**Danio rerio ahsg1 – Fetuin-A**

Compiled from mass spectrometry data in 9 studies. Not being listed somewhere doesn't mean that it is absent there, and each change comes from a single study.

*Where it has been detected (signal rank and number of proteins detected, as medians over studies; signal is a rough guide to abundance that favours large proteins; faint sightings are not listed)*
• sperm: #230 of 4700 (1 study)
• atrium: #470 of 5300 (1 study)
• heart: #310 of 1200 (1 study)
• gastrointestinal tract: #410 of 1700 (1 study)
• heart atrium: #300 of 830 (1 study)
• ventricle: #830 of 5000 (1 study)
• eye: #600 of 1700 (2 studies, 360 to 840)
• testis: #570 of 1100 (1 study)
• liver: #2100 of 5200 (1 study)